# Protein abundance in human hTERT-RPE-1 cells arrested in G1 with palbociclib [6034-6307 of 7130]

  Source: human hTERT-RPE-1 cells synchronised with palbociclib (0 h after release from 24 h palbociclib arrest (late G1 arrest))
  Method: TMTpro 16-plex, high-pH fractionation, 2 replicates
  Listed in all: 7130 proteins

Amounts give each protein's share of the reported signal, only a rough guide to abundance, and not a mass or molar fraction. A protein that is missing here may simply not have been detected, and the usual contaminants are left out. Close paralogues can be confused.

| rank | gene | protein id | protein | abundance (ppm) |
| --- | --- | --- | --- | --- |
| 6034 | CHM | P24386 | Rab proteins geranylgeranyltransferase component A 1 | 15 |
| 6035 | UBE2B | P63146 | Ubiquitin-conjugating enzyme E2 B | 15 |
| 6036 | RRN3 | Q9NYV6 | RNA polymerase I-specific transcription initiation factor RRN3 | 15 |
| 6037 | YIF1B | Q5BJH7 | Protein YIF1B | 15 |
| 6038 | LRP10 | Q7Z4F1 | Low-density lipoprotein receptor-related protein 10 | 15 |
| 6039 | PLXNA3 | P51805 | Plexin-A3 | 15 |
| 6040 | REST | Q13127 | RE1-silencing transcription factor | 15 |
| 6041 | RCOR3 | Q9P2K3 | REST corepressor 3 | 15 |
| 6042 | ACAD8 | Q9UKU7 | Isobutyryl-CoA dehydrogenase, mitochondrial | 15 |
| 6043 | SP2 | Q02086 | Transcription factor Sp2 | 15 |
| 6044 | ZBTB33 | Q86T24 | Transcriptional regulator Kaiso | 15 |
| 6045 | MT-ND1 | P03886 | NADH-ubiquinone oxidoreductase chain 1 | 15 |
| 6046 | MRPL34 | Q9BQ48 | Large ribosomal subunit protein bL34m | 15 |
| 6047 | CENPN | Q96H22 | Centromere protein N | 15 |
| 6048 | GPR39 | O43194 | G-protein coupled receptor 39 | 15 |
| 6049 | PIP4P1 | Q86T03 | Type 1 phosphatidylinositol 4,5-bisphosphate 4-phosphatase | 15 |
| 6050 | PARP12 | Q9H0J9 | Protein mono-ADP-ribosyltransferase PARP12 | 15 |
| 6051 | HPS1 | Q92902 | BLOC-3 complex member HPS1 | 15 |
| 6052 | CIAO2A | Q9H5X1 | Cytosolic iron-sulfur assembly component 2A | 15 |
| 6053 | PIGH | Q14442 | Phosphatidylinositol N-acetylglucosaminyltransferase subunit H | 15 |
| 6054 | DNAL1 | Q4LDG9 | Dynein axonemal light chain 1 | 15 |
| 6055 | TMEM127 | O75204 | Transmembrane protein 127 | 15 |
| 6056 | MAPDA | Q6DHV7 | N6-Methyl-AMP deaminase | 15 |
| 6057 | NRDE2 | Q9H7Z3 | Nuclear exosome regulator NRDE2 | 15 |
| 6058 | GNAI1 | P63096 | Guanine nucleotide-binding protein G(i) subunit alpha-1 | 15 |
| 6059 | EXTL2 | Q9UBQ6 | Exostosin-like 2 | 15 |
| 6060 | SLC5A6 | Q9Y289 | Sodium-dependent multivitamin transporter | 15 |
| 6061 | SQLE | Q14534 | Squalene monooxygenase | 15 |
| 6062 | GLRX2 | Q9NS18 | Glutaredoxin-2, mitochondrial | 15 |
| 6063 | FRMD8 | Q9BZ67 | FERM domain-containing protein 8 | 15 |
| 6064 | TSEN15 | Q8WW01 | tRNA-splicing endonuclease subunit Sen15 | 15 |
| 6065 | YPEL5 | P62699 | Protein yippee-like 5 | 15 |
| 6066 | PHLDA2 | Q53GA4 | Pleckstrin homology-like domain family A member 2 | 15 |
| 6067 | TAF1 | P21675 | Transcription initiation factor TFIID subunit 1 | 15 |
| 6068 | CTDNEP1 | O95476 | CTD nuclear envelope phosphatase 1 | 15 |
| 6069 | GALNT16 | Q8N428 | Polypeptide N-acetylgalactosaminyltransferase 16 | 15 |
| 6070 | MYO1F | O00160 | Unconventional myosin-If | 15 |
| 6071 | KLHL21 | Q9UJP4 | Kelch-like protein 21 | 15 |
| 6072 | NOPCHAP1 | Q8N5I9 | NOP protein chaperone 1 | 15 |
| 6073 | UBE2F | Q969M7 | NEDD8-conjugating enzyme UBE2F | 15 |
| 6074 | NRF1 | Q16656 | Nuclear respiratory factor 1 | 15 |
| 6075 | NDUFC1 | O43677 | NADH dehydrogenase [ubiquinone] 1 subunit C1, mitochondrial | 15 |
| 6076 | BTBD2 | Q9BX70 | BTB/POZ domain-containing protein 2 | 15 |
| 6077 | PTPMT1 | Q8WUK0 | Phosphatidylglycerophosphatase and protein-tyrosine phosphatase 1 | 15 |
| 6078 | TCF7L2 | Q9NQB0 | Transcription factor 7-like 2 | 15 |
| 6079 | SETD1B | Q9UPS6 | Histone-lysine N-methyltransferase SETD1B | 15 |
| 6080 | KSR1 | Q8IVT5 | Kinase suppressor of Ras 1 | 15 |
| 6081 | ZER1 | Q7Z7L7 | Protein zer-1 homolog | 15 |
| 6082 | CLIC5 | Q9NZA1 | Chloride intracellular channel protein 5 | 15 |
| 6083 | JMY | Q8N9B5 | Junction-mediating and -regulatory protein | 15 |
| 6084 | OGFOD3 | Q6PK18 | 2-oxoglutarate and iron-dependent oxygenase domain-containing protein 3 | 15 |
| 6085 | FOXO3 | O43524 | Forkhead box protein O3 | 15 |
| 6086 | AGAP1 | Q9UPQ3 | Arf-GAP with GTPase, ANK repeat and PH domain-containing protein 1 | 15 |
| 6087 | CLIP4 | Q8N3C7 | CAP-Gly domain-containing linker protein 4 | 15 |
| 6088 | STARD3NL | O95772 | STARD3 N-terminal-like protein | 15 |
| 6089 | ATF2 | P15336 | Cyclic AMP-dependent transcription factor ATF-2 | 15 |
| 6090 | ACP6 | Q9NPH0 | Lysophosphatidic acid phosphatase type 6 | 15 |
| 6091 | STAT5B | P51692 | Signal transducer and activator of transcription 5B | 15 |
| 6092 | BCAM | P50895 | Basal cell adhesion molecule | 15 |
| 6093 | VPS9D1 | Q9Y2B5 | VPS9 domain-containing protein 1 | 15 |
| 6094 | LIX1L | Q8IVB5 | LIX1-like protein | 14 |
| 6095 | CYTH3 | O43739 | Cytohesin-3 | 14 |
| 6096 | TECPR1 | Q7Z6L1 | Tectonin beta-propeller repeat-containing protein 1 | 14 |
| 6097 | HSPA6 | P17066 | Heat shock 70 kDa protein 6 | 14 |
| 6098 | KLHL7 | Q8IXQ5 | Kelch-like protein 7 | 14 |
| 6099 | BRD1 | O95696 | Bromodomain-containing protein 1 | 14 |
| 6100 | POGK | Q9P215 | Pogo transposable element with KRAB domain | 14 |
| 6101 | KHDC4 | Q7Z7F0 | KH homology domain-containing protein 4 | 14 |
| 6102 | TEFM | Q96QE5 | Transcription elongation factor, mitochondrial | 14 |
| 6103 | IBA57 | Q5T440 | Iron-sulfur cluster assembly factor IBA57, mitochondrial | 14 |
| 6104 | DOCK6 | Q96HP0 | Dedicator of cytokinesis protein 6 | 14 |
| 6105 | NKIRAS2 | Q9NYR9 | NF-kappa-B inhibitor-interacting Ras-like protein 2 | 14 |
| 6106 | NGRN | Q9NPE2 | Neugrin | 14 |
| 6107 | PPIL6 | Q8IXY8 | Probable inactive peptidyl-prolyl cis-trans isomerase-like 6 | 14 |
| 6108 | INTS15 | Q96N11 | Integrator complex subunit 15 | 14 |
| 6109 | SDF2 | Q99470 | Stromal cell-derived factor 2 | 14 |
| 6110 | ALG6 | Q9Y672 | Dolichyl pyrophosphate Man9GlcNAc2 alpha-1,3-glucosyltransferase | 14 |
| 6111 | CENPT | Q96BT3 | Centromere protein T | 14 |
| 6112 | FBXL2 | Q9UKC9 | F-box/LRR-repeat protein 2 | 14 |
| 6113 | NTHL1 | P78549 | Endonuclease III-like protein 1 | 14 |
| 6114 | UGT8 | Q16880 | 2-hydroxyacylsphingosine 1-beta-galactosyltransferase | 14 |
| 6115 | ANKS3 | Q6ZW76 | Ankyrin repeat and SAM domain-containing protein 3 | 14 |
| 6116 | NUBPL | Q8TB37 | Iron-sulfur cluster transfer protein NUBPL | 14 |
| 6117 | LRP8 | Q14114 | Low-density lipoprotein receptor-related protein 8 | 14 |
| 6118 | GPR176 | Q14439 | G-protein coupled receptor 176 | 14 |
| 6119 | MEX3D | Q86XN8 | RNA-binding protein MEX3D | 14 |
| 6120 | CENPO | Q9BU64 | Centromere protein O | 14 |
| 6121 | UBE2D1 | P51668 | Ubiquitin-conjugating enzyme E2 D1 | 14 |
| 6122 | DNA2 | P51530 | DNA replication ATP-dependent helicase/nuclease DNA2 | 14 |
| 6123 | AMBRA1 | Q9C0C7 | Activating molecule in BECN1-regulated autophagy protein 1 | 14 |
| 6124 | TBC1D10A | Q9BXI6 | TBC1 domain family member 10A | 14 |
| 6125 | MRS2 | Q9HD23 | Magnesium transporter MRS2 homolog, mitochondrial | 14 |
| 6126 | FNIP1 | Q8TF40 | Folliculin-interacting protein 1 | 14 |
| 6127 | ORC6 | Q9Y5N6 | Origin recognition complex subunit 6 | 14 |
| 6128 | STRBP | Q96SI9 | Spermatid perinuclear RNA-binding protein | 14 |
| 6129 | CENPX | A8MT69 | Centromere protein X | 14 |
| 6130 | EPHX4 | Q8IUS5 | Epoxide hydrolase 4 | 14 |
| 6131 | MND1 | Q9BWT6 | Meiotic nuclear division protein 1 homolog | 14 |
| 6132 | NHSL1 | Q5SYE7 | NHS-like protein 1 | 14 |
| 6133 | H1-1 | Q02539 | Histone H1.1 | 14 |
| 6134 | ATP13A2 | Q9NQ11 | Polyamine-transporting ATPase 13A2 | 14 |
| 6135 | RPS27L | Q71UM5 | Ribosomal protein eS27-like | 14 |
| 6136 | CRADD | P78560 | Death domain-containing protein CRADD | 14 |
| 6137 | SERPINI1 | Q99574 | Neuroserpin | 14 |
| 6138 | BORCS8 | Q96FH0 | BLOC-1-related complex subunit 8 | 14 |
| 6139 | SOS2 | Q07890 | Son of sevenless homolog 2 | 14 |
| 6140 | BET1 | O15155 | BET1 homolog | 14 |
| 6141 | GALNT4 | Q8N4A0 | Polypeptide N-acetylgalactosaminyltransferase 4 | 14 |
| 6142 | TXNDC15 | Q96J42 | Thioredoxin domain-containing protein 15 | 14 |
| 6143 | SAMD8 | Q96LT4 | Sphingomyelin synthase-related protein 1 | 14 |
| 6144 | SPOCK1 | Q08629 | Testican-1 | 14 |
| 6145 | TRIM13 | O60858 | E3 ubiquitin-protein ligase TRIM13 | 14 |
| 6146 | MED13 | Q9UHV7 | Mediator of RNA polymerase II transcription subunit 13 | 14 |
| 6147 | ABCB8 | Q9NUT2 | Mitochondrial potassium channel ATP-binding subunit | 14 |
| 6148 | AMPD3 | Q01432 | AMP deaminase 3 | 14 |
| 6149 | RGMB | Q6NW40 | Repulsive guidance molecule B | 14 |
| 6150 | S100A2 | P29034 | Protein S100-A2 | 14 |
| 6151 | LIMK2 | P53671 | LIM domain kinase 2 | 14 |
| 6152 | COL4A1 | P02462 | Collagen alpha-1(IV) chain | 14 |
| 6153 | LRRC14 | Q15048 | Leucine-rich repeat-containing protein 14 | 14 |
| 6154 | LRIF1 | Q5T3J3 | Ligand-dependent nuclear receptor-interacting factor 1 | 14 |
| 6155 | MLF2 | Q15773 | Myeloid leukemia factor 2 | 14 |
| 6156 | MT-ATP6 | P00846 | ATP synthase F(0) complex subunit a | 14 |
| 6157 | PREX1 | Q8TCU6 | Phosphatidylinositol 3,4,5-trisphosphate-dependent Rac exchanger 1 protein | 14 |
| 6158 | CPEB2 | Q7Z5Q1 | Cytoplasmic polyadenylation element-binding protein 2 | 14 |
| 6159 | AHCYL2 | Q96HN2 | Adenosylhomocysteinase 3 | 14 |
| 6160 | TCHP | Q9BT92 | Trichoplein keratin filament-binding protein | 14 |
| 6161 | NTN4 | Q9HB63 | Netrin-4 | 14 |
| 6162 | BCL7C | Q8WUZ0 | B-cell CLL/lymphoma 7 protein family member C | 14 |
| 6163 | HRH1 | P35367 | Histamine H1 receptor | 14 |
| 6164 | FBRS | Q9HAH7 | Probable fibrosin-1 | 14 |
| 6165 | ITPRIP | Q8IWB1 | Inositol 1,4,5-trisphosphate receptor-interacting protein | 14 |
| 6166 | SLC6A9 | P48067 | Sodium- and chloride-dependent glycine transporter 1 | 14 |
| 6167 | DYNC2I2 | Q96EX3 | Cytoplasmic dynein 2 intermediate chain 2 | 14 |
| 6168 | SNX30 | Q5VWJ9 | Sorting nexin-30 | 14 |
| 6169 | RFLNB | Q8N5W9 | Refilin-B | 14 |
| 6170 | SLC35F6 | Q8N357 | Solute carrier family 35 member F6 | 14 |
| 6171 | DHRSX | Q8N5I4 | Polyprenol dehydrogenase | 14 |
| 6172 | KIFC3 | Q9BVG8 | Kinesin-like protein KIFC3 | 14 |
| 6173 | CENPK | Q9BS16 | Centromere protein K | 14 |
| 6174 | MSANTD2 | Q6P1R3 | Myb/SANT-like DNA-binding domain-containing protein 2 | 14 |
| 6175 | SLC25A30 | Q5SVS4 | Kidney mitochondrial carrier protein 1 | 14 |
| 6176 | GTPBP8 | Q8N3Z3 | GTP-binding protein 8 | 14 |
| 6177 | NAV2 | Q8IVL1 | Neuron navigator 2 | 14 |
| 6178 | SDHAF4 | Q5VUM1 | Succinate dehydrogenase assembly factor 4, mitochondrial | 14 |
| 6179 | STYX | Q8WUJ0 | Serine/threonine/tyrosine-interacting protein | 14 |
| 6180 | GKAP1 | Q5VSY0 | G kinase-anchoring protein 1 | 14 |
| 6181 | OVCA2 | Q8WZ82 | Esterase OVCA2 | 14 |
| 6182 | DGKD | Q16760 | Diacylglycerol kinase delta | 14 |
| 6183 | ALKBH8 | Q96BT7 | tRNA (carboxymethyluridine(34)-5-O)-methyltransferase ALKBH8 | 14 |
| 6184 | NUDT3 | O95989 | Diphosphoinositol polyphosphate phosphohydrolase 1 | 14 |
| 6185 | MED30 | Q96HR3 | Mediator of RNA polymerase II transcription subunit 30 | 14 |
| 6186 | RGS3 | P49796 | Regulator of G-protein signaling 3 | 14 |
| 6187 | SAC3D1 | A6NKF1 | SAC3 domain-containing protein 1 | 13 |
| 6188 | AP4M1 | O00189 | AP-4 complex subunit mu-1 | 13 |
| 6189 | FBXO21 | O94952 | F-box only protein 21 | 13 |
| 6190 | DCAF5 | Q96JK2 | DDB1- and CUL4-associated factor 5 | 13 |
| 6191 | UBE2J2 | Q8N2K1 | Ubiquitin-conjugating enzyme E2 J2 | 13 |
| 6192 | ATRAID | Q6UW56 | All-trans retinoic acid-induced differentiation factor | 13 |
| 6193 | DDX59 | Q5T1V6 | Probable ATP-dependent RNA helicase DDX59 | 13 |
| 6194 | PIAS4 | Q8N2W9 | E3 SUMO-protein ligase PIAS4 | 13 |
| 6195 | TRIM7 | Q9C029 | E3 ubiquitin-protein ligase TRIM7 | 13 |
| 6196 | PEG10 | Q86TG7 | Retrotransposon-derived protein PEG10 | 13 |
| 6197 | FN3K | Q9H479 | Fructosamine-3-kinase | 13 |
| 6198 | PGPEP1 | Q9NXJ5 | Pyroglutamyl-peptidase 1 | 13 |
| 6199 | CRTC1 | Q6UUV9 | CREB-regulated transcription coactivator 1 | 13 |
| 6200 | CDCA7L | Q96GN5 | Cell division cycle-associated 7-like protein | 13 |
| 6201 | CSNK1G1 | Q9HCP0 | Casein kinase I isoform gamma-1 | 13 |
| 6202 | BRDT | Q58F21 | Bromodomain testis-specific protein | 13 |
| 6203 | SLC30A7 | Q8NEW0 | Zinc transporter 7 | 13 |
| 6204 | ENOSF1 | Q7L5Y1 | Mitochondrial enolase superfamily member 1 | 13 |
| 6205 | PLXND1 | Q9Y4D7 | Plexin-D1 | 13 |
| 6206 | ARMC5 | Q96C12 | Armadillo repeat-containing protein 5 | 13 |
| 6207 | SCAI | Q8N9R8 | Protein SCAI | 13 |
| 6208 | TRIM65 | Q6PJ69 | E3 ubiquitin-protein ligase TRIM65 | 13 |
| 6209 | GNPTAB | Q3T906 | N-acetylglucosamine-1-phosphotransferase subunits alpha/beta | 13 |
| 6210 | NOMO1 | Q15155 | BOS complex subunit NOMO1 | 13 |
| 6211 | CCDC59 | Q9P031 | Thyroid transcription factor 1-associated protein 26 | 13 |
| 6212 | MRFAP1 | Q9Y605 | MORF4 family-associated protein 1 | 13 |
| 6213 | SLC49A4 | Q96SL1 | Solute carrier family 49 member 4 | 13 |
| 6214 | NMRK1 | Q9NWW6 | Nicotinamide riboside kinase 1 | 13 |
| 6215 | SMDT1 | Q9H4I9 | Essential MCU regulator, mitochondrial | 13 |
| 6216 | ZFAND3 | Q9H8U3 | AN1-type zinc finger protein 3 | 13 |
| 6217 | C5orf22 | Q49AR2 | UPF0489 protein C5orf22 | 13 |
| 6218 | PDK1 | Q15118 | [Pyruvate dehydrogenase (acetyl-transferring)] kinase isozyme 1, mitochondrial | 13 |
| 6219 | FBXL8 | Q96CD0 | F-box/LRR-repeat protein 8 | 13 |
| 6220 | TUSC2 | O75896 | Tumor suppressor candidate 2 | 13 |
| 6221 | B3GNT9 | Q6UX72 | UDP-GlcNAc:betaGal beta-1,3-N-acetylglucosaminyltransferase 9 | 13 |
| 6222 | EAF1 | Q96JC9 | ELL-associated factor 1 | 13 |
| 6223 | NDUFB1 | O75438 | NADH dehydrogenase [ubiquinone] 1 beta subcomplex subunit 1 | 13 |
| 6224 | ADAM19 | Q9H013 | Disintegrin and metalloproteinase domain-containing protein 19 | 13 |
| 6225 | TMEM175 | Q9BSA9 | Endosomal/lysosomal proton channel TMEM175 | 13 |
| 6226 | C2orf69 | Q8N8R5 | Mitochondrial protein C2orf69 | 13 |
| 6227 | NFATC4 | Q14934 | Nuclear factor of activated T-cells, cytoplasmic 4 | 13 |
| 6228 | ZNF827 | Q17R98 | Zinc finger protein 827 | 13 |
| 6229 | CCNT2 | O60583 | Cyclin-T2 | 13 |
| 6230 | KCTD5 | Q9NXV2 | BTB/POZ domain-containing protein KCTD5 | 13 |
| 6231 | CMC4 | P56277 | Cx9C motif-containing protein 4 | 13 |
| 6232 | EPHA4 | P54764 | Ephrin type-A receptor 4 | 13 |
| 6233 | ANAPC10 | Q9UM13 | Anaphase-promoting complex subunit 10 | 13 |
| 6234 | SH2B1 | Q9NRF2 | SH2B adapter protein 1 | 13 |
| 6235 | PTPRA | P18433 | Receptor-type tyrosine-protein phosphatase alpha | 13 |
| 6236 | ABCD4 | O14678 | Lysosomal cobalamin transporter ABCD4 | 13 |
| 6237 | PIK3CD | O00329 | Phosphatidylinositol 4,5-bisphosphate 3-kinase catalytic subunit delta isoform | 13 |
| 6238 | PCDHGB7 | Q9Y5F8 | Protocadherin gamma-B7 | 13 |
| 6239 | GDAP1 | Q8TB36 | Ganglioside-induced differentiation-associated protein 1 | 13 |
| 6240 | H3C1 | P68431 | Histone H3.1 | 13 |
| 6241 | COQ6 | Q9Y2Z9 | Ubiquinone biosynthesis monooxygenase COQ6, mitochondrial | 13 |
| 6242 | LRIG1 | Q96JA1 | Leucine-rich repeats and immunoglobulin-like domains protein 1 | 13 |
| 6243 | SNX14 | Q9Y5W7 | Sorting nexin-14 | 13 |
| 6244 | NLRX1 | Q86UT6 | NLR family member X1 | 13 |
| 6245 | ARL6 | Q9H0F7 | ADP-ribosylation factor-like protein 6 | 13 |
| 6246 | C1orf122 | Q6ZSJ8 | Uncharacterized protein C1orf122 | 13 |
| 6247 | EIF2AK3 | Q9NZJ5 | Eukaryotic translation initiation factor 2-alpha kinase 3 | 13 |
| 6248 | RAB29 | O14966 | Ras-related protein Rab-7L1 | 13 |
| 6249 | TIMM10B | Q9Y5J6 | Mitochondrial import inner membrane translocase subunit Tim10 B | 13 |
| 6250 | PEX16 | Q9Y5Y5 | Peroxisomal membrane protein PEX16 | 13 |
| 6251 | TIMM29 | Q9BSF4 | Mitochondrial import inner membrane translocase subunit Tim29 | 13 |
| 6252 | WDTC1 | Q8N5D0 | WD and tetratricopeptide repeats protein 1 | 13 |
| 6253 | TUT1 | Q9H6E5 | Speckle targeted PIP5K1A-regulated poly(A) polymerase | 13 |
| 6254 | RAB27B | O00194 | Ras-related protein Rab-27B | 13 |
| 6255 | TYSND1 | Q2T9J0 | Peroxisomal leader peptide-processing protease | 13 |
| 6256 | MIER2 | Q8N344 | Mesoderm induction early response protein 2 | 13 |
| 6257 | TRABD | Q9H4I3 | TraB domain-containing protein | 13 |
| 6258 | RHOBTB3 | O94955 | Rho-related BTB domain-containing protein 3 | 13 |
| 6259 | COQ7 | Q99807 | NADPH-dependent 3-demethoxyubiquinone 3-hydroxylase, mitochondrial | 13 |
| 6260 | CLP1 | Q92989 | Polyribonucleotide 5'-hydroxyl-kinase Clp1 | 13 |
| 6261 | TPGS1 | Q6ZTW0 | Tubulin polyglutamylase complex subunit 1 | 13 |
| 6262 | S100A8 | P05109 | Protein S100-A8 | 13 |
| 6263 | TYW3 | Q6IPR3 | tRNA wybutosine-synthesizing protein 3 homolog | 13 |
| 6264 | MAPK8IP3 | Q9UPT6 | C-Jun-amino-terminal kinase-interacting protein 3 | 13 |
| 6265 | CDIN1 | Q9Y2V0 | CDAN1-interacting nuclease 1 | 13 |
| 6266 | TEX30 | Q5JUR7 | Testis-expressed protein 30 | 13 |
| 6267 | NCOA2 | Q15596 | Nuclear receptor coactivator 2 | 13 |
| 6268 | COX7C | P15954 | Cytochrome c oxidase subunit 7C, mitochondrial | 13 |
| 6269 | SCD5 | Q86SK9 | Stearoyl-CoA desaturase 5 | 13 |
| 6270 | SLC30A6 | Q6NXT4 | Zinc transporter 6 | 13 |
| 6271 | MKNK1 | Q9BUB5 | MAP kinase-interacting serine/threonine-protein kinase 1 | 13 |
| 6272 | PATJ | Q8NI35 | InaD-like protein | 13 |
| 6273 | DNTTIP1 | Q9H147 | Deoxynucleotidyltransferase terminal-interacting protein 1 | 13 |
| 6274 | FANCB | Q8NB91 | Fanconi anemia group B protein | 13 |
| 6275 | SPINDOC | Q9BUA3 | Spindlin interactor and repressor of chromatin-binding protein | 13 |
| 6276 | SUMO3 | P55854 | Small ubiquitin-related modifier 3 | 13 |
| 6277 | DDX60 | Q8IY21 | Probable ATP-dependent RNA helicase DDX60 | 13 |
| 6278 | FBXL12 | Q9NXK8 | F-box/LRR-repeat protein 12 | 13 |
| 6279 | RGP1 | Q92546 | RAB6A-GEF complex partner protein 2 | 13 |
| 6280 | COPS9 | Q8WXC6 | COP9 signalosome complex subunit 9 | 13 |
| 6281 | MBP | P02686 | Myelin basic protein | 12 |
| 6282 | NCAPH2 | Q6IBW4 | Condensin-2 complex subunit H2 | 12 |
| 6283 | CAPN15 | O75808 | Calpain-15 | 12 |
| 6284 | DENND4B | O75064 | DENN domain-containing protein 4B | 12 |
| 6285 | POMT1 | Q9Y6A1 | Protein O-mannosyl-transferase 1 | 12 |
| 6286 | KXD1 | Q9BQD3 | KxDL motif-containing protein 1 | 12 |
| 6287 | GMEB2 | Q9UKD1 | Glucocorticoid modulatory element-binding protein 2 | 12 |
| 6288 | TRAPPC13 | A5PLN9 | Trafficking protein particle complex subunit 13 | 12 |
| 6289 | NAA20 | P61599 | N-alpha-acetyltransferase 20 | 12 |
| 6290 | SUPT7L | O94864 | STAGA complex 65 subunit gamma | 12 |
| 6291 | PCGF2 | P35227 | Polycomb group RING finger protein 2 | 12 |
| 6292 | TMEM185A | Q8NFB2 | Transmembrane protein 185A | 12 |
| 6293 | OSCP1 | Q8WVF1 | Protein OSCP1 | 12 |
| 6294 | SMARCD3 | Q6STE5 | SWI/SNF-related matrix-associated actin-dependent regulator of chromatin subfamily D member 3 | 12 |
| 6295 | BBS1 | Q8NFJ9 | BBSome complex member BBS1 | 12 |
| 6296 | TSPAN10 | Q9H1Z9 | Tetraspanin-10 | 12 |
| 6297 | VEZF1 | Q14119 | Vascular endothelial zinc finger 1 | 12 |
| 6298 | TRIM38 | O00635 | E3 ubiquitin-protein ligase TRIM38 | 12 |
| 6299 | TRMT13 | Q9NUP7 | tRNA:m(4)X modification enzyme TRM13 homolog | 12 |
| 6300 | KDM5A | P29375 | Lysine-specific demethylase 5A | 12 |
| 6301 | PUS3 | Q9BZE2 | tRNA pseudouridine(38/39) synthase | 12 |
| 6302 | CENPS | Q8N2Z9 | Centromere protein S | 12 |
| 6303 | CCP110 | O43303 | Centriolar coiled-coil protein of 110 kDa | 12 |
| 6304 | SMG5 | Q9UPR3 | Nonsense-mediated mRNA decay factor SMG5 | 12 |
| 6305 | NPEPL1 | Q8NDH3 | Probable aminopeptidase NPEPL1 | 12 |
| 6306 | GEN1 | Q17RS7 | Flap endonuclease GEN homolog 1 | 12 |
| 6307 | MTRES1 | Q9P0P8 | Mitochondrial transcription rescue factor 1 | 12 |